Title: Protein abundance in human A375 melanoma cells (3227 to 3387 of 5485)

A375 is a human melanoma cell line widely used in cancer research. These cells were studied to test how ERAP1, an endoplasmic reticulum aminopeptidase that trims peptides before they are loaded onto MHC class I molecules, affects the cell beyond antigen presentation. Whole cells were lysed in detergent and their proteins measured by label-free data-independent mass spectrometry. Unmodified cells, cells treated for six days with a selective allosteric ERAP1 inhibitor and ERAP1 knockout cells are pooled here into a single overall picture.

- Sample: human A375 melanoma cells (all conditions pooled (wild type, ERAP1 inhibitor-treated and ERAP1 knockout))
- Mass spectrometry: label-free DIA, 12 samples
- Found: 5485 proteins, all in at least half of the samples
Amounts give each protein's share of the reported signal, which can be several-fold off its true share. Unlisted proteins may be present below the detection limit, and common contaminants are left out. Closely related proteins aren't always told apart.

{"rank": 3227, "gene_name": "THOC1", "accession": "Q96FV9", "description": "THO complex subunit 1", "abundance (ppm)": 23, "seen_in": "12/12"}
{"rank": 3228, "gene_name": "C5orf24", "accession": "Q7Z6I8", "description": "UPF0461 protein C5orf24", "abundance (ppm)": 23, "seen_in": "12/12"}
{"rank": 3229, "gene_name": "VEZF1", "accession": "Q14119", "description": "Vascular endothelial zinc finger 1", "abundance (ppm)": 23, "seen_in": "12/12"}
{"rank": 3230, "gene_name": "TBPL1", "accession": "P62380", "description": "TATA box-binding protein-like 1", "abundance (ppm)": 23, "seen_in": "12/12"}
{"rank": 3231, "gene_name": "MSH3", "accession": "P20585", "description": "DNA mismatch repair protein Msh3", "abundance (ppm)": 23, "seen_in": "12/12"}
{"rank": 3232, "gene_name": "TJP2", "accession": "Q9UDY2", "description": "Tight junction protein 2", "abundance (ppm)": 23, "seen_in": "12/12"}
{"rank": 3233, "gene_name": "UBR7", "accession": "Q8N806", "description": "Putative E3 ubiquitin-protein ligase UBR7", "abundance (ppm)": 23, "seen_in": "12/12"}
{"rank": 3234, "gene_name": "CDK2AP1", "accession": "O14519", "description": "Cyclin-dependent kinase 2-associated protein 1", "abundance (ppm)": 23, "seen_in": "12/12"}
{"rank": 3235, "gene_name": "CST3", "accession": "P01034", "description": "Cystatin-C", "abundance (ppm)": 23, "seen_in": "9/12"}
{"rank": 3236, "gene_name": "CDC37L1", "accession": "Q7L3B6", "description": "Hsp90 co-chaperone Cdc37-like 1", "abundance (ppm)": 23, "seen_in": "12/12"}
{"rank": 3237, "gene_name": "POGLUT2", "accession": "Q6UW63", "description": "Protein O-glucosyltransferase 2", "abundance (ppm)": 23, "seen_in": "12/12"}
{"rank": 3238, "gene_name": "TRIM56", "accession": "Q9BRZ2", "description": "E3 ubiquitin-protein ligase TRIM56", "abundance (ppm)": 23, "seen_in": "12/12"}
{"rank": 3239, "gene_name": "PHF23", "accession": "Q9BUL5", "description": "PHD finger protein 23", "abundance (ppm)": 23, "seen_in": "12/12"}
{"rank": 3240, "gene_name": "OXSM", "accession": "Q9NWU1", "description": "3-oxoacyl-[acyl-carrier-protein] synthase, mitochondrial", "abundance (ppm)": 23, "seen_in": "11/12"}
{"rank": 3241, "gene_name": "CETN2", "accession": "P41208", "description": "Centrin-2", "abundance (ppm)": 23, "seen_in": "12/12"}
{"rank": 3242, "gene_name": "VMA12", "accession": "Q8N511", "description": "Vacuolar ATPase assembly protein VMA12", "abundance (ppm)": 23, "seen_in": "8/12"}
{"rank": 3243, "gene_name": "GPHN", "accession": "Q9NQX3", "description": "Gephyrin", "abundance (ppm)": 23, "seen_in": "12/12"}
{"rank": 3244, "gene_name": "COQ8A", "accession": "Q8NI60", "description": "Atypical kinase COQ8A, mitochondrial", "abundance (ppm)": 23, "seen_in": "12/12"}
{"rank": 3245, "gene_name": "ALDH6A1", "accession": "Q02252", "description": "Methylmalonate-semialdehyde/malonate-semialdehyde dehydrogenase [acylating], mitochondrial", "abundance (ppm)": 23, "seen_in": "12/12"}
{"rank": 3246, "gene_name": "URB1", "accession": "O60287", "description": "Nucleolar pre-ribosomal-associated protein 1", "abundance (ppm)": 23, "seen_in": "12/12"}
{"rank": 3247, "gene_name": "PAAF1", "accession": "Q9BRP4", "description": "Proteasomal ATPase-associated factor 1", "abundance (ppm)": 23, "seen_in": "12/12"}
{"rank": 3248, "gene_name": "HOOK3", "accession": "Q86VS8", "description": "Protein Hook homolog 3", "abundance (ppm)": 23, "seen_in": "12/12"}
{"rank": 3249, "gene_name": "ZCCHC9", "accession": "Q8N567", "description": "Zinc finger CCHC domain-containing protein 9", "abundance (ppm)": 23, "seen_in": "12/12"}
{"rank": 3250, "gene_name": "PRPF38B", "accession": "Q5VTL8", "description": "Pre-mRNA-splicing factor 38B", "abundance (ppm)": 23, "seen_in": "12/12"}
{"rank": 3251, "gene_name": "WDR11", "accession": "Q9BZH6", "description": "WD repeat-containing protein 11", "abundance (ppm)": 23, "seen_in": "12/12"}
{"rank": 3252, "gene_name": "SDF4", "accession": "Q9BRK5", "description": "45 kDa calcium-binding protein", "abundance (ppm)": 23, "seen_in": "12/12"}
{"rank": 3253, "gene_name": "ZNF609", "accession": "O15014", "description": "Zinc finger protein 609", "abundance (ppm)": 23, "seen_in": "12/12"}
{"rank": 3254, "gene_name": "AGPAT1", "accession": "Q99943", "description": "1-acyl-sn-glycerol-3-phosphate acyltransferase alpha", "abundance (ppm)": 23, "seen_in": "12/12"}
{"rank": 3255, "gene_name": "VMA21", "accession": "Q3ZAQ7", "description": "Vacuolar ATPase assembly integral membrane protein VMA21", "abundance (ppm)": 23, "seen_in": "12/12"}
{"rank": 3256, "gene_name": "SFXN4", "accession": "Q6P4A7", "description": "Sideroflexin-4", "abundance (ppm)": 23, "seen_in": "10/12"}
{"rank": 3257, "gene_name": "MRPL54", "accession": "Q6P161", "description": "Large ribosomal subunit protein mL54", "abundance (ppm)": 23, "seen_in": "12/12"}
{"rank": 3258, "gene_name": "PTP4A1", "accession": "Q93096", "description": "Protein tyrosine phosphatase type IVA 1", "abundance (ppm)": 23, "seen_in": "10/12"}
{"rank": 3259, "gene_name": "MMUT", "accession": "P22033", "description": "Methylmalonyl-CoA mutase, mitochondrial", "abundance (ppm)": 23, "seen_in": "12/12"}
{"rank": 3260, "gene_name": "MEN1", "accession": "O00255", "description": "Menin", "abundance (ppm)": 22, "seen_in": "12/12"}
{"rank": 3261, "gene_name": "ELOVL5", "accession": "Q9NYP7", "description": "Very long chain fatty acid elongase 5", "abundance (ppm)": 22, "seen_in": "12/12"}
{"rank": 3262, "gene_name": "NDUFB3", "accession": "O43676", "description": "NADH dehydrogenase [ubiquinone] 1 beta subcomplex subunit 3", "abundance (ppm)": 22, "seen_in": "12/12"}
{"rank": 3263, "gene_name": "COG2", "accession": "Q14746", "description": "Conserved oligomeric Golgi complex subunit 2", "abundance (ppm)": 22, "seen_in": "12/12"}
{"rank": 3264, "gene_name": "MAP2K6", "accession": "P52564", "description": "Dual specificity mitogen-activated protein kinase kinase 6", "abundance (ppm)": 22, "seen_in": "12/12"}
{"rank": 3265, "gene_name": "RNF126", "accession": "Q9BV68", "description": "E3 ubiquitin-protein ligase RNF126", "abundance (ppm)": 22, "seen_in": "12/12"}
{"rank": 3266, "gene_name": "ZMYM2", "accession": "Q9UBW7", "description": "Zinc finger MYM-type protein 2", "abundance (ppm)": 22, "seen_in": "12/12"}
{"rank": 3267, "gene_name": "YAF2", "accession": "Q8IY57", "description": "YY1-associated factor 2", "abundance (ppm)": 22, "seen_in": "12/12"}
{"rank": 3268, "gene_name": "COX7C", "accession": "P15954", "description": "Cytochrome c oxidase subunit 7C, mitochondrial", "abundance (ppm)": 22, "seen_in": "10/12"}
{"rank": 3269, "gene_name": "NOA1", "accession": "Q8NC60", "description": "Nitric oxide-associated protein 1", "abundance (ppm)": 22, "seen_in": "12/12"}
{"rank": 3270, "gene_name": "PPM1B", "accession": "O75688", "description": "Protein phosphatase 1B", "abundance (ppm)": 22, "seen_in": "12/12"}
{"rank": 3271, "gene_name": "CHRAC1", "accession": "Q9NRG0", "description": "Chromatin accessibility complex protein 1", "abundance (ppm)": 22, "seen_in": "12/12"}
{"rank": 3272, "gene_name": "UBE2H", "accession": "P62256", "description": "Ubiquitin-conjugating enzyme E2 H", "abundance (ppm)": 22, "seen_in": "11/12"}
{"rank": 3273, "gene_name": "ARPIN", "accession": "Q7Z6K5", "description": "Arpin", "abundance (ppm)": 22, "seen_in": "12/12"}
{"rank": 3274, "gene_name": "ARHGAP4", "accession": "P98171", "description": "Rho GTPase-activating protein 4", "abundance (ppm)": 22, "seen_in": "12/12"}
{"rank": 3275, "gene_name": "TXNL4A", "accession": "P83876", "description": "Thioredoxin-like protein 4A", "abundance (ppm)": 22, "seen_in": "12/12"}
{"rank": 3276, "gene_name": "CCDC6", "accession": "Q16204", "description": "Coiled-coil domain-containing protein 6", "abundance (ppm)": 22, "seen_in": "12/12"}
{"rank": 3277, "gene_name": "INTS4", "accession": "Q96HW7", "description": "Integrator complex subunit 4", "abundance (ppm)": 22, "seen_in": "12/12"}
{"rank": 3278, "gene_name": "PDCD2L", "accession": "Q9BRP1", "description": "Programmed cell death protein 2-like", "abundance (ppm)": 22, "seen_in": "11/12"}
{"rank": 3279, "gene_name": "CEMIP", "accession": "Q8WUJ3", "description": "Cell migration-inducing and hyaluronan-binding protein", "abundance (ppm)": 22, "seen_in": "11/12"}
{"rank": 3280, "gene_name": "NECAP1", "accession": "Q8NC96", "description": "Adaptin ear-binding coat-associated protein 1", "abundance (ppm)": 22, "seen_in": "12/12"}
{"rank": 3281, "gene_name": "XPO4", "accession": "Q9C0E2", "description": "Exportin-4", "abundance (ppm)": 22, "seen_in": "12/12"}
{"rank": 3282, "gene_name": "APOOL", "accession": "Q6UXV4", "description": "MICOS complex subunit MIC27", "abundance (ppm)": 22, "seen_in": "12/12"}
{"rank": 3283, "gene_name": "PITPNC1", "accession": "Q9UKF7", "description": "Cytoplasmic phosphatidylinositol transfer protein 1", "abundance (ppm)": 22, "seen_in": "12/12"}
{"rank": 3284, "gene_name": "ASB9", "accession": "Q96DX5", "description": "Ankyrin repeat and SOCS box protein 9", "abundance (ppm)": 22, "seen_in": "12/12"}
{"rank": 3285, "gene_name": "SDHD", "accession": "O14521", "description": "Succinate dehydrogenase [ubiquinone] cytochrome b small subunit, mitochondrial", "abundance (ppm)": 22, "seen_in": "11/12"}
{"rank": 3286, "gene_name": "SPRYD4", "accession": "Q8WW59", "description": "SPRY domain-containing protein 4", "abundance (ppm)": 22, "seen_in": "12/12"}
{"rank": 3287, "gene_name": "MVK", "accession": "Q03426", "description": "Mevalonate kinase", "abundance (ppm)": 22, "seen_in": "12/12"}
{"rank": 3288, "gene_name": "ATG4B", "accession": "Q9Y4P1", "description": "Cysteine protease ATG4B", "abundance (ppm)": 22, "seen_in": "11/12"}
{"rank": 3289, "gene_name": "CTHRC1", "accession": "Q96CG8", "description": "Collagen triple helix repeat-containing protein 1", "abundance (ppm)": 22, "seen_in": "12/12"}
{"rank": 3290, "gene_name": "MTMR6", "accession": "Q9Y217", "description": "Phosphatidylinositol-3,5-bisphosphate 3-phosphatase MTMR6", "abundance (ppm)": 22, "seen_in": "12/12"}
{"rank": 3291, "gene_name": "ZNF593", "accession": "O00488", "description": "Zinc finger protein 593", "abundance (ppm)": 22, "seen_in": "12/12"}
{"rank": 3292, "gene_name": "HMG20A", "accession": "Q9NP66", "description": "High mobility group protein 20A", "abundance (ppm)": 22, "seen_in": "10/12"}
{"rank": 3293, "gene_name": "SHPRH", "accession": "Q149N8", "description": "E3 ubiquitin-protein ligase SHPRH", "abundance (ppm)": 22, "seen_in": "12/12"}
{"rank": 3294, "gene_name": "NSUN4", "accession": "Q96CB9", "description": "5-cytosine rRNA methyltransferase NSUN4", "abundance (ppm)": 22, "seen_in": "12/12"}
{"rank": 3295, "gene_name": "DHRS3", "accession": "O75911", "description": "Short-chain dehydrogenase/reductase 3", "abundance (ppm)": 22, "seen_in": "12/12"}
{"rank": 3296, "gene_name": "TM9SF1", "accession": "O15321", "description": "Transmembrane 9 superfamily member 1", "abundance (ppm)": 22, "seen_in": "12/12"}
{"rank": 3297, "gene_name": "CGGBP1", "accession": "Q9UFW8", "description": "CGG triplet repeat-binding protein 1", "abundance (ppm)": 22, "seen_in": "12/12"}
{"rank": 3298, "gene_name": "DPYD", "accession": "Q12882", "description": "Dihydropyrimidine dehydrogenase [NADP(+)]", "abundance (ppm)": 22, "seen_in": "12/12"}
{"rank": 3299, "gene_name": "CHCHD1", "accession": "Q96BP2", "description": "Small ribosomal subunit protein mS37", "abundance (ppm)": 22, "seen_in": "12/12"}
{"rank": 3300, "gene_name": "TAF9", "accession": "Q16594", "description": "Transcription initiation factor TFIID subunit 9", "abundance (ppm)": 22, "seen_in": "12/12"}
{"rank": 3301, "gene_name": "MICALL1", "accession": "Q8N3F8", "description": "MICAL-like protein 1", "abundance (ppm)": 22, "seen_in": "12/12"}
{"rank": 3302, "gene_name": "HMGCS1", "accession": "Q01581", "description": "Hydroxymethylglutaryl-CoA synthase, cytoplasmic", "abundance (ppm)": 22, "seen_in": "11/12"}
{"rank": 3303, "gene_name": "ARL6IP4", "accession": "Q66PJ3", "description": "ADP-ribosylation factor-like protein 6-interacting protein 4", "abundance (ppm)": 22, "seen_in": "12/12"}
{"rank": 3304, "gene_name": "SPG21", "accession": "Q9NZD8", "description": "Maspardin", "abundance (ppm)": 22, "seen_in": "12/12"}
{"rank": 3305, "gene_name": "FKBP15", "accession": "Q5T1M5", "description": "FK506-binding protein 15", "abundance (ppm)": 22, "seen_in": "12/12"}
{"rank": 3306, "gene_name": "ATL2", "accession": "Q8NHH9", "description": "Atlastin-2", "abundance (ppm)": 22, "seen_in": "12/12"}
{"rank": 3307, "gene_name": "UPP1", "accession": "Q16831", "description": "Uridine phosphorylase 1", "abundance (ppm)": 22, "seen_in": "12/12"}
{"rank": 3308, "gene_name": "STX16", "accession": "O14662", "description": "Syntaxin-16", "abundance (ppm)": 22, "seen_in": "12/12"}
{"rank": 3309, "gene_name": "MIDEAS", "accession": "Q6PJG2", "description": "Mitotic deacetylase-associated SANT domain protein", "abundance (ppm)": 22, "seen_in": "12/12"}
{"rank": 3310, "gene_name": "DHX8", "accession": "Q14562", "description": "ATP-dependent RNA helicase DHX8", "abundance (ppm)": 22, "seen_in": "12/12"}
{"rank": 3311, "gene_name": "DGKA", "accession": "P23743", "description": "Diacylglycerol kinase alpha", "abundance (ppm)": 22, "seen_in": "12/12"}
{"rank": 3312, "gene_name": "THOC5", "accession": "Q13769", "description": "THO complex subunit 5", "abundance (ppm)": 22, "seen_in": "12/12"}
{"rank": 3313, "gene_name": "MBLAC2", "accession": "Q68D91", "description": "Acyl-coenzyme A thioesterase MBLAC2", "abundance (ppm)": 22, "seen_in": "12/12"}
{"rank": 3314, "gene_name": "HS1BP3", "accession": "Q53T59", "description": "HCLS1-binding protein 3", "abundance (ppm)": 22, "seen_in": "12/12"}
{"rank": 3315, "gene_name": "RABGGTA", "accession": "Q92696", "description": "Geranylgeranyl transferase type-2 subunit alpha", "abundance (ppm)": 22, "seen_in": "12/12"}
{"rank": 3316, "gene_name": "CNOT10", "accession": "Q9H9A5", "description": "CCR4-NOT transcription complex subunit 10", "abundance (ppm)": 22, "seen_in": "12/12"}
{"rank": 3317, "gene_name": "PTPRS", "accession": "Q13332", "description": "Receptor-type tyrosine-protein phosphatase S", "abundance (ppm)": 22, "seen_in": "12/12"}
{"rank": 3318, "gene_name": "WASH6P", "accession": "Q9NQA3", "description": "WAS protein family homolog 6", "abundance (ppm)": 22, "seen_in": "12/12"}
{"rank": 3319, "gene_name": "SCARB1", "accession": "Q8WTV0", "description": "Scavenger receptor class B member 1", "abundance (ppm)": 21, "seen_in": "12/12"}
{"rank": 3320, "gene_name": "TSC22D4", "accession": "Q9Y3Q8", "description": "TSC22 domain family protein 4", "abundance (ppm)": 21, "seen_in": "9/12"}
{"rank": 3321, "gene_name": "FARP1", "accession": "Q9Y4F1", "description": "FERM, ARHGEF and pleckstrin domain-containing protein 1", "abundance (ppm)": 21, "seen_in": "12/12"}
{"rank": 3322, "gene_name": "PRP4K", "accession": "Q13523", "description": "Serine/threonine-protein kinase PRP4 homolog", "abundance (ppm)": 21, "seen_in": "12/12"}
{"rank": 3323, "gene_name": "TSPAN31", "accession": "Q12999", "description": "Tetraspanin-31", "abundance (ppm)": 21, "seen_in": "12/12"}
{"rank": 3324, "gene_name": "CCNY", "accession": "Q8ND76", "description": "Cyclin-Y", "abundance (ppm)": 21, "seen_in": "11/12"}
{"rank": 3325, "gene_name": "MAPRE2", "accession": "Q15555", "description": "Microtubule-associated protein RP/EB family member 2", "abundance (ppm)": 21, "seen_in": "11/12"}
{"rank": 3326, "gene_name": "RCOR1", "accession": "Q9UKL0", "description": "REST corepressor 1", "abundance (ppm)": 21, "seen_in": "12/12"}
{"rank": 3327, "gene_name": "NQO2", "accession": "P16083", "description": "Ribosyldihydronicotinamide dehydrogenase [quinone]", "abundance (ppm)": 21, "seen_in": "12/12"}
{"rank": 3328, "gene_name": "INTS13", "accession": "Q9NVM9", "description": "Integrator complex subunit 13", "abundance (ppm)": 21, "seen_in": "12/12"}
{"rank": 3329, "gene_name": "PFKFB2", "accession": "O60825", "description": "6-phosphofructo-2-kinase/fructose-2,6-bisphosphatase 2", "abundance (ppm)": 21, "seen_in": "11/12"}
{"rank": 3330, "gene_name": "ZC3H7A", "accession": "Q8IWR0", "description": "Zinc finger CCCH domain-containing protein 7A", "abundance (ppm)": 21, "seen_in": "12/12"}
{"rank": 3331, "gene_name": "MT-CO1", "accession": "P00395", "description": "Cytochrome c oxidase subunit 1", "abundance (ppm)": 21, "seen_in": "6/12"}
{"rank": 3332, "gene_name": "PALM2AKAP2", "accession": "Q9Y2D5", "description": "PALM2-AKAP2 fusion protein", "abundance (ppm)": 21, "seen_in": "12/12"}
{"rank": 3333, "gene_name": "FAM136A", "accession": "Q96C01", "description": "Protein FAM136A", "abundance (ppm)": 21, "seen_in": "12/12"}
{"rank": 3334, "gene_name": "C8orf82", "accession": "Q6P1X6", "description": "UPF0598 protein C8orf82", "abundance (ppm)": 21, "seen_in": "12/12"}
{"rank": 3335, "gene_name": "CNOT9", "accession": "Q92600", "description": "CCR4-NOT transcription complex subunit 9", "abundance (ppm)": 21, "seen_in": "12/12"}
{"rank": 3336, "gene_name": "CKS1B", "accession": "P61024", "description": "Cyclin-dependent kinases regulatory subunit 1", "abundance (ppm)": 21, "seen_in": "12/12"}
{"rank": 3337, "gene_name": "EXOC7", "accession": "Q9UPT5", "description": "Exocyst complex component 7", "abundance (ppm)": 21, "seen_in": "12/12"}
{"rank": 3338, "gene_name": "YRDC", "accession": "Q86U90", "description": "Threonylcarbamoyl-AMP synthase", "abundance (ppm)": 21, "seen_in": "12/12"}
{"rank": 3339, "gene_name": "PITHD1", "accession": "Q9GZP4", "description": "PITH domain-containing protein 1", "abundance (ppm)": 21, "seen_in": "12/12"}
{"rank": 3340, "gene_name": "POGLUT1", "accession": "Q8NBL1", "description": "Protein O-glucosyltransferase 1", "abundance (ppm)": 21, "seen_in": "12/12"}
{"rank": 3341, "gene_name": "SHISA2", "accession": "Q6UWI4", "description": "Protein shisa-2 homolog", "abundance (ppm)": 21, "seen_in": "8/12"}
{"rank": 3342, "gene_name": "SLC2A3", "accession": "P11169", "description": "Solute carrier family 2, facilitated glucose transporter member 3", "abundance (ppm)": 21, "seen_in": "11/12"}
{"rank": 3343, "gene_name": "SYNGR2", "accession": "O43760", "description": "Synaptogyrin-2", "abundance (ppm)": 21, "seen_in": "12/12"}
{"rank": 3344, "gene_name": "RSF1", "accession": "Q96T23", "description": "Remodeling and spacing factor 1", "abundance (ppm)": 21, "seen_in": "12/12"}
{"rank": 3345, "gene_name": "POLR2G", "accession": "P62487", "description": "DNA-directed RNA polymerase II subunit RPB7", "abundance (ppm)": 21, "seen_in": "12/12"}
{"rank": 3346, "gene_name": "ATP6V0A1", "accession": "Q93050", "description": "V-type proton ATPase 116 kDa subunit a 1", "abundance (ppm)": 21, "seen_in": "12/12"}
{"rank": 3347, "gene_name": "IFT25", "accession": "Q9Y547", "description": "Intraflagellar transport protein 25 homolog", "abundance (ppm)": 21, "seen_in": "11/12"}
{"rank": 3348, "gene_name": "AIDA", "accession": "Q96BJ3", "description": "Axin interactor, dorsalization-associated protein", "abundance (ppm)": 21, "seen_in": "12/12"}
{"rank": 3349, "gene_name": "LARP4B", "accession": "Q92615", "description": "La-related protein 4B", "abundance (ppm)": 21, "seen_in": "12/12"}
{"rank": 3350, "gene_name": "MFF", "accession": "Q9GZY8", "description": "Mitochondrial fission factor", "abundance (ppm)": 21, "seen_in": "12/12"}
{"rank": 3351, "gene_name": "UBE3C", "accession": "Q15386", "description": "Ubiquitin-protein ligase E3C", "abundance (ppm)": 21, "seen_in": "12/12"}
{"rank": 3352, "gene_name": "LIG4", "accession": "P49917", "description": "DNA ligase 4", "abundance (ppm)": 21, "seen_in": "10/12"}
{"rank": 3353, "gene_name": "HEBP1", "accession": "Q9NRV9", "description": "Heme-binding protein 1", "abundance (ppm)": 21, "seen_in": "12/12"}
{"rank": 3354, "gene_name": "AHCTF1", "accession": "Q8WYP5", "description": "Protein ELYS", "abundance (ppm)": 21, "seen_in": "12/12"}
{"rank": 3355, "gene_name": "TTC9C", "accession": "Q8N5M4", "description": "Tetratricopeptide repeat protein 9C", "abundance (ppm)": 21, "seen_in": "11/12"}
{"rank": 3356, "gene_name": "SPRYD7", "accession": "Q5W111", "description": "SPRY domain-containing protein 7", "abundance (ppm)": 21, "seen_in": "12/12"}
{"rank": 3357, "gene_name": "CYP51A1", "accession": "Q16850", "description": "Lanosterol 14-alpha demethylase", "abundance (ppm)": 21, "seen_in": "12/12"}
{"rank": 3358, "gene_name": "PRRC2B", "accession": "Q5JSZ5", "description": "Protein PRRC2B", "abundance (ppm)": 21, "seen_in": "12/12"}
{"rank": 3359, "gene_name": "DDX10", "accession": "Q13206", "description": "Probable ATP-dependent RNA helicase DDX10", "abundance (ppm)": 21, "seen_in": "12/12"}
{"rank": 3360, "gene_name": "CNPY3", "accession": "Q9BT09", "description": "Protein canopy homolog 3", "abundance (ppm)": 21, "seen_in": "12/12"}
{"rank": 3361, "gene_name": "CCDC59", "accession": "Q9P031", "description": "Thyroid transcription factor 1-associated protein 26", "abundance (ppm)": 21, "seen_in": "12/12"}
{"rank": 3362, "gene_name": "COG3", "accession": "Q96JB2", "description": "Conserved oligomeric Golgi complex subunit 3", "abundance (ppm)": 21, "seen_in": "12/12"}
{"rank": 3363, "gene_name": "GCLC", "accession": "P48506", "description": "Glutamate--cysteine ligase catalytic subunit", "abundance (ppm)": 21, "seen_in": "12/12"}
{"rank": 3364, "gene_name": "MPDZ", "accession": "O75970", "description": "Multiple PDZ domain protein", "abundance (ppm)": 21, "seen_in": "10/12"}
{"rank": 3365, "gene_name": "NDUFA1", "accession": "O15239", "description": "NADH dehydrogenase [ubiquinone] 1 alpha subcomplex subunit 1", "abundance (ppm)": 21, "seen_in": "12/12"}
{"rank": 3366, "gene_name": "ALG5", "accession": "Q9Y673", "description": "Dolichyl-phosphate beta-glucosyltransferase", "abundance (ppm)": 21, "seen_in": "12/12"}
{"rank": 3367, "gene_name": "TOLLIP", "accession": "Q9H0E2", "description": "Toll-interacting protein", "abundance (ppm)": 21, "seen_in": "12/12"}
{"rank": 3368, "gene_name": "MPC2", "accession": "O95563", "description": "Mitochondrial pyruvate carrier 2", "abundance (ppm)": 21, "seen_in": "12/12"}
{"rank": 3369, "gene_name": "TBC1D24", "accession": "Q9ULP9", "description": "TBC1 domain family member 24", "abundance (ppm)": 21, "seen_in": "12/12"}
{"rank": 3370, "gene_name": "VPS11", "accession": "Q9H270", "description": "Vacuolar protein sorting-associated protein 11 homolog", "abundance (ppm)": 21, "seen_in": "12/12"}
{"rank": 3371, "gene_name": "SAAL1", "accession": "Q96ER3", "description": "Protein SAAL1", "abundance (ppm)": 21, "seen_in": "11/12"}
{"rank": 3372, "gene_name": "LCMT1", "accession": "Q9UIC8", "description": "Leucine carboxyl methyltransferase 1", "abundance (ppm)": 21, "seen_in": "12/12"}
{"rank": 3373, "gene_name": "RDH14", "accession": "Q9HBH5", "description": "Retinol dehydrogenase 14", "abundance (ppm)": 21, "seen_in": "12/12"}
{"rank": 3374, "gene_name": "CYBC1", "accession": "Q9BQA9", "description": "Cytochrome b-245 chaperone 1", "abundance (ppm)": 21, "seen_in": "12/12"}
{"rank": 3375, "gene_name": "FBXW9", "accession": "Q5XUX1", "description": "F-box/WD repeat-containing protein 9", "abundance (ppm)": 21, "seen_in": "12/12"}
{"rank": 3376, "gene_name": "BTAF1", "accession": "O14981", "description": "TATA-binding protein-associated factor 172", "abundance (ppm)": 21, "seen_in": "12/12"}
{"rank": 3377, "gene_name": "TTC27", "accession": "Q6P3X3", "description": "Tetratricopeptide repeat protein 27", "abundance (ppm)": 21, "seen_in": "12/12"}
{"rank": 3378, "gene_name": "USP34", "accession": "Q70CQ2", "description": "Ubiquitin carboxyl-terminal hydrolase 34", "abundance (ppm)": 21, "seen_in": "12/12"}
{"rank": 3379, "gene_name": "CBR4", "accession": "Q8N4T8", "description": "3-oxoacyl-[acyl-carrier-protein] reductase", "abundance (ppm)": 21, "seen_in": "12/12"}
{"rank": 3380, "gene_name": "MRPL42", "accession": "Q9Y6G3", "description": "Large ribosomal subunit protein mL42", "abundance (ppm)": 21, "seen_in": "11/12"}
{"rank": 3381, "gene_name": "ARK2N", "accession": "Q96B23", "description": "Protein ARK2N", "abundance (ppm)": 21, "seen_in": "11/12"}
{"rank": 3382, "gene_name": "TAMM41", "accession": "Q96BW9", "description": "Phosphatidate cytidylyltransferase, mitochondrial", "abundance (ppm)": 21, "seen_in": "12/12"}
{"rank": 3383, "gene_name": "KNOP1", "accession": "Q1ED39", "description": "Lysine-rich nucleolar protein 1", "abundance (ppm)": 21, "seen_in": "12/12"}
{"rank": 3384, "gene_name": "PPP6R1", "accession": "Q9UPN7", "description": "Serine/threonine-protein phosphatase 6 regulatory subunit 1", "abundance (ppm)": 21, "seen_in": "12/12"}
{"rank": 3385, "gene_name": "SP1", "accession": "P08047", "description": "Transcription factor Sp1", "abundance (ppm)": 21, "seen_in": "12/12"}
{"rank": 3386, "gene_name": "CENPB", "accession": "P07199", "description": "Major centromere autoantigen B", "abundance (ppm)": 20, "seen_in": "12/12"}
{"rank": 3387, "gene_name": "DDX31", "accession": "Q9H8H2", "description": "ATP-dependent DNA helicase DDX31", "abundance (ppm)": 20, "seen_in": "12/12"}